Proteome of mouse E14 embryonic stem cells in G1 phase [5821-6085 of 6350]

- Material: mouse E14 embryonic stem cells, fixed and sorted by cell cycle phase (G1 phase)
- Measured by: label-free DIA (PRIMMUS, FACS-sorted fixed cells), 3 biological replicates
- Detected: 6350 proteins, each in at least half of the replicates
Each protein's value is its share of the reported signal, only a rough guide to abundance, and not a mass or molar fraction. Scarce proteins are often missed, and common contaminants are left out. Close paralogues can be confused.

Lrrc14 (Leucine-rich repeat-containing protein 14) [Q8VC16]: 5.5 ppm; Fyco1 (FYVE and coiled-coil domain-containing protein 1) [Q8VDC1]: 5.5 ppm; Gstm5 (Glutathione S-transferase Mu 5) [P48774]: 5.5 ppm; Zer1 (Protein zer-1 homolog) [Q80ZJ6]: 5.5 ppm; Tbc1d7 (TBC1 domain family member 7) [Q9D0K0]: 5.5 ppm; Kat5 (Histone acetyltransferase KAT5) [Q8CHK4]: 5.5 ppm; Rcc1l (RCC1-like G exchanging factor-like protein) [Q9CYF5]: 5.5 ppm; Sh3pxd2a (SH3 and PX domain-containing protein 2A) [O89032]: 5.4 ppm; Kdelr2 (ER lumen protein-retaining receptor 2) [Q9CQM2]: 5.4 ppm; Ripor1 (Rho family-interacting cell polarization regulator 1) [Q68FE6]: 5.4 ppm; Slc35e1 (Solute carrier family 35 member E1) [Q8CD26]: 5.4 ppm; Nr2c2 (Nuclear receptor subfamily 2 group C member 2) [P49117]: 5.4 ppm; Asnsd1 (Asparagine synthetase domain-containing protein 1) [Q8BFS9]: 5.4 ppm; Dsp (Desmoplakin) [E9Q557]: 5.4 ppm; Yju2b (Probable splicing factor YJU2B) [Q9D516]: 5.4 ppm; Acsf3 (Malonate--CoA ligase ACSF3, mitochondrial) [Q3URE1]: 5.4 ppm; Pomt1 (Protein O-mannosyl-transferase 1) [Q8R2R1]: 5.4 ppm; Wee1 (Wee1-like protein kinase) [P47810]: 5.4 ppm; Tsc22d2 (TSC22 domain family protein 2) [E9Q7M2]: 5.4 ppm; Six4 (Homeobox protein SIX4) [Q61321]: 5.4 ppm; Dcun1d4 (DCN1-like protein 4) [Q8CCA0]: 5.4 ppm; Cep63 (Centrosomal protein of 63 kDa) [Q3UPP8]: 5.4 ppm; Abhd14a (Protein ABHD14A) [Q922Q6]: 5.4 ppm; Cd151 (CD151 antigen) [O35566]: 5.4 ppm; Ptpn13 (Tyrosine-protein phosphatase non-receptor type 13) [Q64512]: 5.4 ppm; Mtatp6 (ATP synthase F(0) complex subunit a) [P00848]: 5.4 ppm; Lrr1 (Leucine-rich repeat protein 1) [D3YY91]: 5.4 ppm; Txnrd3 (Thioredoxin reductase 3) [Q99MD6]: 5.3 ppm; Spn (Leukosialin) [P15702]: 5.3 ppm.
Rbm48 (RNA-binding protein 48) [Q8K2X2]: 5.3 ppm; Dgkz (Diacylglycerol kinase zeta) [Q80UP3]: 5.3 ppm; Marchf6 (E3 ubiquitin-protein ligase MARCHF6) [Q6ZQ89]: 5.3 ppm; Traf6 (TNF receptor-associated factor 6) [P70196]: 5.3 ppm; Trim44 (Tripartite motif-containing protein 44) [Q9QXA7]: 5.3 ppm; Kalrn (Kalirin) [A2CG49]: 5.3 ppm; Fez2 (Fasciculation and elongation protein zeta-2) [Q6TYB5]: 5.3 ppm; Fut7 (Alpha-(1,3)-fucosyltransferase 7) [Q11131]: 5.3 ppm; Eno2 (Gamma-enolase) [P17183]: 5.3 ppm; Akap9 (A-kinase anchor protein 9) [Q70FJ1]: 5.3 ppm; Znf330 (Zinc finger protein 330) [Q922H9]: 5.3 ppm; Usp32 (Ubiquitin carboxyl-terminal hydrolase 32) [F8VPZ3]: 5.3 ppm; Lxn (Latexin) [P70202]: 5.3 ppm; Q922M7 (Ashwin): 5.3 ppm; Ofd1 (Centriole and centriolar satellite protein OFD1) [Q80Z25]: 5.3 ppm; Irag2 (Inositol 1,4,5-triphosphate receptor associated 2) [Q60664]: 5.3 ppm; Ap5z1 (AP-5 complex subunit zeta-1) [Q3U829]: 5.2 ppm; Abhd16a (Phosphatidylserine lipase ABHD16A) [Q9Z1Q2]: 5.2 ppm; Pced1b (PC-esterase domain-containing protein 1B) [Q8BGX1]: 5.2 ppm; Dgka (Diacylglycerol kinase alpha) [O88673]: 5.2 ppm; Neurl4 (Neuralized-like protein 4) [Q5NCX5]: 5.2 ppm; Zbtb1 (Zinc finger and BTB domain-containing protein 1) [Q91VL9]: 5.2 ppm; Trp53i11 (Tumor protein p53-inducible protein 11) [Q4QQM4]: 5.2 ppm; Abcd1 (ATP-binding cassette sub-family D member 1) [P48410]: 5.2 ppm; Snx8 (Sorting nexin-8) [Q8CFD4]: 5.2 ppm; Shkbp1 (SH3KBP1-binding protein 1) [Q6P7W2]: 5.2 ppm; Trmu (Mitochondrial tRNA-specific 2-thiouridylase 1) [Q9DAT5]: 5.2 ppm; Frmd6 (FERM domain-containing protein 6) [Q8C0V9]: 5.2 ppm; Trerf1 (Transcriptional-regulating factor 1) [Q8BXJ2]: 5.2 ppm.
Lrp1b (Low-density lipoprotein receptor-related protein 1B) [Q9JI18]: 5.1 ppm; Ston2 (Stonin-2) [Q8BZ60]: 5.1 ppm; Fmc1 (Protein FMC1 homolog) [Q9CR13]: 5.1 ppm; Amd2/Amd1 (S-adenosylmethionine decarboxylase proenzyme 2) [D3Z6H8]: 5.1 ppm; Eif4ebp2 (Eukaryotic translation initiation factor 4E-binding protein 2) [P70445]: 5.1 ppm; Fgf4 (Fibroblast growth factor 4) [P11403]: 5.1 ppm; Fbxo7 (F-box only protein 7) [Q3U7U3]: 5.1 ppm; Dhx34 (Probable ATP-dependent RNA helicase DHX34) [Q9DBV3]: 5.1 ppm; Cep78 (Centrosomal protein of 78 kDa) [Q6IRU7]: 5.1 ppm; Pdpr (Pyruvate dehydrogenase phosphatase regulatory subunit, mitochondrial) [Q7TSQ8]: 5.1 ppm; Stau2 (Double-stranded RNA-binding protein Staufen homolog 2) [Q8CJ67]: 5.1 ppm; Tes (Testin) [P47226]: 5.1 ppm; Hemk2 (Methyltransferase HEMK2) [Q6SKR2]: 5.1 ppm; Sfmbt2 (Scm-like with four MBT domains protein 2) [Q5DTW2]: 5.1 ppm; Znf131 (Zinc finger protein 131) [Q8K3J5]: 5.1 ppm; Zmat3 (Zinc finger matrin-type protein 3) [O54836]: 5.1 ppm; Lipe (Hormone-sensitive lipase) [P54310]: 5 ppm; Fastkd3 (FAST kinase domain-containing protein 3, mitochondrial) [Q8BSN9]: 5 ppm; Spint1 (Kunitz-type protease inhibitor 1) [Q9R097]: 5 ppm; Nek1 (Serine/threonine-protein kinase Nek1) [P51954]: 5 ppm; Gng12 (Guanine nucleotide-binding protein G(I)/G(S)/G(O) subunit gamma-12) [Q9DAS9]: 5 ppm; Atf7ip2 (Activating transcription factor 7-interacting protein 2) [Q3UL97]: 5 ppm; Gstk1 (Glutathione S-transferase kappa 1) [Q9DCM2]: 5 ppm; Pyroxd1 (Pyridine nucleotide-disulfide oxidoreductase domain-containing protein 1) [Q3TMV7]: 5 ppm; Mbip (MAP3K12-binding inhibitory protein 1) [Q99LQ1]: 5 ppm; Pla2g15 (Lysosomal phospholipase A and acyltransferase) [Q8VEB4]: 5 ppm; Daam1 (Disheveled-associated activator of morphogenesis 1) [Q8BPM0]: 5 ppm; Anxa8 (Annexin A8) [O35640]: 5 ppm; Akt1 (RAC-alpha serine/threonine-protein kinase) [P31750]: 5 ppm.
Crocc (Rootletin) [Q8CJ40]: 5 ppm; Pithd1 (PITH domain-containing protein 1) [Q8BWR2]: 5 ppm; Tex264 (Testis-expressed protein 264 homolog) [E9Q137]: 5 ppm; Tbc1d31 (TBC1 domain family member 31) [Q6NXY1]: 5 ppm; Gmpr (GMP reductase 1) [Q9DCZ1]: 5 ppm; Tom1l1 (TOM1-like protein 1) [Q923U0]: 5 ppm; Ube2q2 (Ubiquitin-conjugating enzyme E2 Q2) [Q8K2Z8]: 5 ppm; Cox18 (Cytochrome c oxidase assembly protein COX18, mitochondrial) [Q8VC74]: 4.9 ppm; Msl2 (E3 ubiquitin-protein ligase MSL2) [Q69ZF8]: 4.9 ppm; Snapc1 (snRNA-activating protein complex subunit 1) [Q8K0S9]: 4.9 ppm; Atp6v0a2 (V-type proton ATPase 116 kDa subunit a 2) [P15920]: 4.9 ppm; Ift46 (Intraflagellar transport protein 46 homolog) [Q9DB07]: 4.9 ppm; Txnl4b (Thioredoxin-like protein 4B) [Q8BUH1]: 4.9 ppm; Dhps (Deoxyhypusine synthase) [Q3TXU5]: 4.9 ppm; Slf1 (SMC5-SMC6 complex localization factor protein 1) [Q8R3P9]: 4.9 ppm; Epcam (Epithelial cell adhesion molecule) [Q99JW5]: 4.9 ppm; Tab3 (TGF-beta-activated kinase 1 and MAP3K7-binding protein 3) [Q571K4]: 4.9 ppm; Fahd2a (Oxaloacetate tautomerase Fahd2a, mitochondrial) [Q3TC72]: 4.9 ppm; Rab11fip5 (Rab11 family-interacting protein 5) [Q8R361]: 4.9 ppm; Capn15 (Calpain-15) [Q9JLG8]: 4.9 ppm; Neu1 (Sialidase-1) [O35657]: 4.9 ppm; Znf574 (Zinc finger protein 574) [Q8BY46]: 4.9 ppm; Klhdc2 (Kelch domain-containing protein 2) [Q4G5Y1]: 4.9 ppm; Eml3 (Echinoderm microtubule-associated protein-like 3) [Q8VC03]: 4.8 ppm; Nudt22 (Uridine diphosphate glucose pyrophosphatase NUDT22) [Q9DD16]: 4.8 ppm; Fbxo21 (F-box only protein 21) [Q8VDH1]: 4.8 ppm; Mtnd1 (NADH-ubiquinone oxidoreductase chain 1) [P03888]: 4.8 ppm; Camk1d (Calcium/calmodulin-dependent protein kinase type 1D) [Q8BW96]: 4.8 ppm; Slc38a1 (Sodium-coupled neutral amino acid symporter 1) [Q8K2P7]: 4.8 ppm.
Ap4b1 (AP-4 complex subunit beta-1) [Q9WV76]: 4.8 ppm; Rdh14 (Retinol dehydrogenase 14) [Q9ERI6]: 4.8 ppm; Arfgap3 (ADP-ribosylation factor GTPase-activating protein 3) [Q9D8S3]: 4.8 ppm; Pltp (Phospholipid transfer protein) [P55065]: 4.8 ppm; Wdr7 (WD repeat-containing protein 7) [Q920I9]: 4.8 ppm; Kmt2c (Histone-lysine N-methyltransferase 2C) [Q8BRH4]: 4.8 ppm; Nudt1 (Oxidized purine nucleoside triphosphate hydrolase) [P53368]: 4.8 ppm; Camsap2 (Calmodulin-regulated spectrin-associated protein 2) [Q8C1B1]: 4.8 ppm; Itgae (Integrin alpha-E) [Q60677]: 4.8 ppm; Abcb11 (Bile salt export pump) [Q9QY30]: 4.8 ppm; Znf148 (Zinc finger protein 148) [Q61624]: 4.8 ppm; Gstt2 (Glutathione S-transferase theta-2) [Q61133]: 4.8 ppm; Lcmt2 (tRNA wybutosine-synthesizing protein 4) [Q8BYR1]: 4.8 ppm; Irgq (Immunity-related GTPase family Q protein) [Q8VIM9]: 4.8 ppm; Cdan1 (Codanin-1) [Q8CC12]: 4.8 ppm; Scly (Selenocysteine lyase) [Q9JLI6]: 4.7 ppm; Mtmr10 (Myotubularin-related protein 10) [Q7TPM9]: 4.7 ppm; Jade2 (E3 ubiquitin-protein ligase Jade-2) [Q6ZQF7]: 4.7 ppm; Bltp2 (Bridge-like lipid transfer protein family member 2) [Q5SYL3]: 4.7 ppm; Ndrg1 (Protein NDRG1) [Q62433]: 4.7 ppm; Lin54 (Protein lin-54 homolog) [Q571G4]: 4.7 ppm; Mettl9 (Protein-L-histidine N-pros-methyltransferase) [Q9EPL4]: 4.7 ppm; Mboat2 (Membrane-bound glycerophospholipid O-acyltransferase 2) [Q8R3I2]: 4.7 ppm; Siah1b (E3 ubiquitin-protein ligase SIAH1B) [Q06985]: 4.7 ppm; Dok1 (Docking protein 1) [P97465]: 4.7 ppm; Rhpn2 (Rhophilin-2) [Q8BWR8]: 4.7 ppm; B4galt7 (Beta-1,4-galactosyltransferase 7) [Q8R087]: 4.7 ppm; Dgke (Diacylglycerol kinase epsilon) [Q9R1C6]: 4.7 ppm; Myd88 (Myeloid differentiation primary response protein MyD88) [P22366]: 4.7 ppm.
Gstm2 (Glutathione S-transferase Mu 2) [P15626]: 4.7 ppm; Tmub1 (Transmembrane and ubiquitin-like domain-containing protein 1) [Q9JMG3]: 4.7 ppm; Zcwpw1 (Zinc finger CW-type PWWP domain protein 1) [Q6IR42]: 4.7 ppm; Cebpzos (Protein CEBPZOS) [Q8BTE5]: 4.7 ppm; Gmfg (Glia maturation factor gamma) [Q9ERL7]: 4.7 ppm; Fra10ac1 (Protein FRA10AC1 homolog) [Q8BP78]: 4.6 ppm; Dhrs7 (Dehydrogenase/reductase SDR family member 7) [Q9CXR1]: 4.6 ppm; Znf277 (Zinc finger protein 277) [E9Q6D6]: 4.6 ppm; Rp2 (Protein XRP2) [Q9EPK2]: 4.6 ppm; Kmt5c (Histone-lysine N-methyltransferase KMT5C) [Q6Q783]: 4.6 ppm; Ccny (Cyclin-Y) [Q8BGU5]: 4.6 ppm; Mief2 (Mitochondrial dynamics protein MID49) [Q5NCS9]: 4.6 ppm; Eola1 (Protein EOLA1) [Q9D1F3]: 4.6 ppm; Nagpa (N-acetylglucosamine-1-phosphodiester alpha-N-acetylglucosaminidase) [Q8BJ48]: 4.6 ppm; Trpm7 (Transient receptor potential cation channel subfamily M member 7) [Q923J1]: 4.6 ppm; Prkd3 (Serine/threonine-protein kinase D3) [Q8K1Y2]: 4.6 ppm; Dnaaf2 (Protein kintoun) [Q8BPI1]: 4.6 ppm; Myo19 (Unconventional myosin-XIX) [Q5SV80]: 4.6 ppm; Zswim3 (Zinc finger SWIM domain-containing protein 3) [Q8CFL8]: 4.6 ppm; Lamp2 (Lysosome-associated membrane glycoprotein 2) [P17047]: 4.6 ppm; Arhgap31 (Rho GTPase-activating protein 31) [A6X8Z5]: 4.5 ppm; Marchf7 (E3 ubiquitin-protein ligase MARCHF7) [Q9WV66]: 4.5 ppm; Ncs1 (Neuronal calcium sensor 1) [Q8BNY6]: 4.5 ppm; Nsun6 (tRNA (cytosine(72)-C(5))-methyltransferase NSUN6) [Q7TS68]: 4.5 ppm; Mgst3 (Glutathione S-transferase 3, mitochondrial) [Q9CPU4]: 4.5 ppm; Setd7 (Histone-lysine N-methyltransferase SETD7) [Q8VHL1]: 4.5 ppm; Ptpn3 (Tyrosine-protein phosphatase non-receptor type 3) [A2ALK8]: 4.5 ppm; Ptgr2 (Prostaglandin reductase 2) [Q8VDQ1]: 4.5 ppm; Padi2 (Protein-arginine deiminase type-2) [Q08642]: 4.5 ppm.
Usp54 (Ubiquitin carboxyl-terminal hydrolase 54) [Q8BL06]: 4.5 ppm; Fastkd1 (FAST kinase domain-containing protein 1, mitochondrial) [Q6DI86]: 4.5 ppm; Hacd2 (Very-long-chain (3R)-3-hydroxyacyl-CoA dehydratase 2) [Q9D3B1]: 4.5 ppm; Clcc1 (Chloride channel CLIC-like protein 1) [Q99LI2]: 4.5 ppm; Mul1 (Mitochondrial ubiquitin ligase activator of NFKB 1) [Q8VCM5]: 4.4 ppm; Stk17b (Serine/threonine-protein kinase 17B) [Q8BG48]: 4.4 ppm; Guf1 (Translation factor Guf1, mitochondrial) [Q8C3X4]: 4.4 ppm; Wrap73 (WD repeat-containing protein WRAP73) [Q9JM98]: 4.4 ppm; Cep68 (Centrosomal protein of 68 kDa) [Q8C0D9]: 4.4 ppm; Mib1 (E3 ubiquitin-protein ligase MIB1) [Q80SY4]: 4.4 ppm; Reep3 (Receptor expression-enhancing protein 3) [Q99KK1]: 4.4 ppm; Haus2 (HAUS augmin-like complex subunit 2) [Q9CQS9]: 4.4 ppm; Kifap3 (Kinesin-associated protein 3) [P70188]: 4.4 ppm; Ngfr (Tumor necrosis factor receptor superfamily member 16) [Q9Z0W1]: 4.4 ppm; Med13l (Mediator of RNA polymerase II transcription subunit 13-like) [Q6JPI3]: 4.4 ppm; Cxxc5 (CXXC-type zinc finger protein 5) [Q91WA4]: 4.3 ppm; Homer1 (Homer protein homolog 1) [Q9Z2Y3]: 4.3 ppm; Dmwd (Dystrophia myotonica WD repeat-containing protein) [Q08274]: 4.3 ppm; Sh3pxd2b (SH3 and PX domain-containing protein 2B) [A2AAY5]: 4.3 ppm; Uckl1 (Uridine-cytidine kinase-like 1) [Q91YL3]: 4.3 ppm; Cdc7 (Cell division cycle 7-related protein kinase) [Q9Z0H0]: 4.3 ppm; Zyg11a (Protein zyg-11 homolog A) [A2BFL2]: 4.3 ppm; Inpp1 (Inositol polyphosphate 1-phosphatase) [P49442]: 4.3 ppm; Zeb1 (Zinc finger E-box-binding homeobox 1) [Q64318]: 4.3 ppm; Itgb7 (Integrin beta-7) [P26011]: 4.3 ppm; Ror2 (Tyrosine-protein kinase transmembrane receptor ROR2) [Q9Z138]: 4.3 ppm; Cyth2 (Cytohesin-2) [P63034]: 4.3 ppm; Dhdds (Dehydrodolichyl diphosphate synthase complex subunit Dhdds) [Q99KU1]: 4.2 ppm; Pptc7 (Protein phosphatase PTC7 homolog) [Q6NVE9]: 4.2 ppm.
Zfx (Zinc finger X-chromosomal protein) [P17012]: 4.2 ppm; Q9CPS8 (Small membrane A-kinase anchor protein): 4.2 ppm; Tyw5 (tRNA wybutosine-synthesizing protein 5) [A2RSX7]: 4.2 ppm; Poc5 (Centrosomal protein POC5) [Q9DBS8]: 4.2 ppm; Tmem41a (Transmembrane protein 41A) [Q9D8U2]: 4.2 ppm; Myo6 (Unconventional myosin-VI) [Q64331]: 4.2 ppm; Exd2 (Exonuclease 3'-5' domain-containing protein 2) [Q8VEG4]: 4.2 ppm; Faap100 (Fanconi anemia core complex-associated protein 100) [A2ACJ2]: 4.2 ppm; Q8BGC1 (UPF0489 protein C5orf22 homolog): 4.2 ppm; Slc44a1 (Choline transporter-like protein 1) [Q6X893]: 4.2 ppm; Arhgap29 (Rho GTPase-activating protein 29) [Q8CGF1]: 4.2 ppm; Dlg5 (Disks large homolog 5) [E9Q9R9]: 4.2 ppm; Axin1 (Axin-1) [O35625]: 4.2 ppm; Cep290 (Centrosomal protein of 290 kDa) [Q6A078]: 4.2 ppm; Tat (Tyrosine aminotransferase) [Q8QZR1]: 4.2 ppm; Usp40 (Ubiquitin carboxyl-terminal hydrolase 40) [Q8BWR4]: 4.1 ppm; Rfk (Riboflavin kinase) [Q8CFV9]: 4.1 ppm; Stk11 (Serine/threonine-protein kinase STK11) [Q9WTK7]: 4.1 ppm; Syn1 (Synapsin-1) [O88935]: 4.1 ppm; Ldlrap1 (Low density lipoprotein receptor adapter protein 1) [Q8C142]: 4.1 ppm; Bcl9 (B-cell CLL/lymphoma 9 protein) [Q9D219]: 4.1 ppm; Trpc4ap (Short transient receptor potential channel 4-associated protein) [Q9JLV2]: 4.1 ppm; Cep162 (Centrosomal protein of 162 kDa) [Q6ZQ06]: 4.1 ppm; Bfar (Bifunctional apoptosis regulator) [Q8R079]: 4.1 ppm; Btbd1 (BTB/POZ domain-containing protein 1) [P58544]: 4.1 ppm; Mier2 (Mesoderm induction early response protein 2) [Q3U3N0]: 4.1 ppm; Inpp5k (Inositol polyphosphate 5-phosphatase K) [Q8C5L6]: 4.1 ppm; Ncf1 (Neutrophil cytosol factor 1) [Q09014]: 4.1 ppm; Mknk1 (MAP kinase-interacting serine/threonine-protein kinase 1) [O08605]: 4.1 ppm.
Mtmr1 (Phosphatidylinositol-3-phosphate phosphatase MTMR1) [Q9Z2C4]: 4.1 ppm; Laptm4a (Lysosomal-associated transmembrane protein 4A) [Q60961]: 4 ppm; Bdh2 (Dehydrogenase/reductase SDR family member 6) [Q8JZV9]: 4 ppm; Snx10 (Sorting nexin-10) [Q9CWT3]: 4 ppm; Coq8b (Atypical kinase COQ8B, mitochondrial) [Q566J8]: 4 ppm; Exo1 (Exonuclease 1) [Q9QZ11]: 4 ppm; Malt1 (Mucosa-associated lymphoid tissue lymphoma translocation protein 1 homolog) [Q2TBA3]: 4 ppm; Cxadr (Coxsackievirus and adenovirus receptor homolog) [P97792]: 4 ppm; Cdc42bpg (Serine/threonine-protein kinase MRCK gamma) [Q80UW5]: 4 ppm; Dlc1 (Rho GTPase-activating protein 7) [Q9R0Z9]: 4 ppm; Trmt44 (Probable tRNA (uracil-O(2)-)-methyltransferase) [Q9D2Q2]: 3.9 ppm; Cask (Peripheral plasma membrane protein CASK) [O70589]: 3.9 ppm; Trdmt1 (tRNA (cytosine(38)-C(5))-methyltransferase) [O55055]: 3.9 ppm; Cuedc1 (CUE domain-containing protein 1) [Q8R3V6]: 3.9 ppm; Zfp646 (Zinc finger protein 646) [Q6NV66]: 3.9 ppm; Dppa3 (Developmental pluripotency-associated protein 3) [Q8QZY3]: 3.9 ppm; Ephb2 (Ephrin type-B receptor 2) [P54763]: 3.9 ppm; Cep44 (Centrosomal protein of 44 kDa) [Q5HZK1]: 3.9 ppm; D17h6s53e (Uncharacterized protein C6orf47 homolog) [Q9Z1R4]: 3.9 ppm; Pnpla2 (Patatin-like phospholipase domain-containing protein 2) [Q8BJ56]: 3.9 ppm; Col4a1 (Collagen alpha-1(IV) chain) [P02463]: 3.9 ppm; Rnf34 (E3 ubiquitin-protein ligase RNF34) [Q99KR6]: 3.9 ppm; Vti1a (Vesicle transport through interaction with t-SNAREs homolog 1A) [O89116]: 3.9 ppm; Pip4p2 (Type 2 phosphatidylinositol 4,5-bisphosphate 4-phosphatase) [Q9CZX7]: 3.9 ppm; Pttg1 (Securin) [Q9CQJ7]: 3.9 ppm; Gmcl1 (Germ cell-less protein-like 1) [Q920G9]: 3.9 ppm; Cry2 (Cryptochrome-2) [Q9R194]: 3.8 ppm; Tstd3 (Thiosulfate sulfurtransferase/rhodanese-like domain-containing protein 3) [Q9D0B5]: 3.8 ppm; Pafah2 (Platelet-activating factor acetylhydrolase 2, cytoplasmic) [Q8VDG7]: 3.8 ppm.
Esrp1 (Epithelial splicing regulatory protein 1) [Q3US41]: 3.8 ppm; Mdm2 (E3 ubiquitin-protein ligase Mdm2) [P23804]: 3.8 ppm; Tcf4 (Transcription factor 4) [Q60722]: 3.8 ppm; Tspyl1 (Testis-specific Y-encoded-like protein 1) [O88852]: 3.8 ppm.